**Escherichia coli GTPase Era (era)**

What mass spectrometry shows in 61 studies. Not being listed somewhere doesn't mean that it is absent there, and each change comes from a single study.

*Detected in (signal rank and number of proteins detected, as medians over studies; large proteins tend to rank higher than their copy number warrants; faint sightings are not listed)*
cultured cells (Escherichia coli with Escherichia virus T7); rank 420 of 2700 (1 study)
cultured cells (Escherichia coli with Eggerthella lenta); rank 450 of 1300 (1 study)
cultured cells; rank 750 of 1900 (52 studies, middle half 680 to 910)
cultured cells (Escherichia coli with Piromyces finnis); rank 740 of 1600 (1 study)
cultured cells (Escherichia coli with Escherichia phage hildybeyeler); rank 1000 of 2400 (1 study)
biofilm; rank 1000 of 2100 (2 studies, 830 to 1200)

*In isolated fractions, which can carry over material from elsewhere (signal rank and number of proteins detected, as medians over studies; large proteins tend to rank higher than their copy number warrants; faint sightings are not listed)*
cultured cells, ribosomes; rank 49 of 660 (1 study)
cultured cells, membrane vesicles; rank 270 of 1500 (1 study)
cultured cells, membrane vesicles, gradient fraction 8; rank 330 of 2000 (1 study)
cultured cells, membrane vesicles, gradient fraction 10; rank 260 of 1100 (1 study)
cultured cells, OOPS interphase; rank 290 of 1100 (1 study)
cultured cells, membrane vesicles, gradient fraction 7; rank 400 of 2000 (1 study)
cultured cells, membrane vesicles, gradient fraction 11; rank 390 of 1900 (1 study)
cultured cells, membranes; rank 460 of 2000 (1 study)
cultured cells, membrane vesicles, gradient fraction 6; rank 530 of 2000 (1 study)
cultured cells, membrane vesicles, gradient fraction 5; rank 580 of 2000 (1 study)

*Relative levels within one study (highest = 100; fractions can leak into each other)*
fractions of cultured cells: membrane vesicles, gradient fraction 8 100, membrane vesicles 99, membrane vesicles, gradient fraction 7 79, membrane vesicles, gradient fraction 11 77, down to membrane vesicles, gradient fraction 3 55

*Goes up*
periplasmic hGH production (DsbA signal peptide) vs empty vector, in Escherichia coli W3110 Δrha cells carrying a rhamnose-inducible expression vector, grown in LB: quantified only in DsbA-hGH (n=3)
periplasmic hGH production (Hbp signal peptide) vs empty vector, in Escherichia coli W3110 Δrha cells carrying a rhamnose-inducible expression vector, grown in LB: quantified only in Hbp-hGH (n=3)
90 min outgrowth vs stationary phase (0 min), in Escherichia coli K-12 cells growing in LB: 5.9x (n=2)
nitroxoline-resistant mutant M7 vs wild type, in Escherichia coli ATCC 25922 grown to early stationary phase in Mueller-Hinton broth: 1.5x (n=4)
nitroxoline-resistant mutant M10 vs wild type, in Escherichia coli ATCC 25922 grown to early stationary phase in Mueller-Hinton broth: 1.8x (n=4)
EPEC-2 infection (2 h) vs uninfected, in human SNU-C5 colorectal cancer cells: 18x (n=2)
EPEC-1 TirAA infection (2 h) vs uninfected, in human SNU-C5 colorectal cancer cells: 26x (n=2)

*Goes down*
exponential phase vs lag phase, in OOPS interphase (protein-RNA adducts) from UV-cross-linked Escherichia coli K-12 DH5α cells grown in M9LB medium: 1.5x (n=3)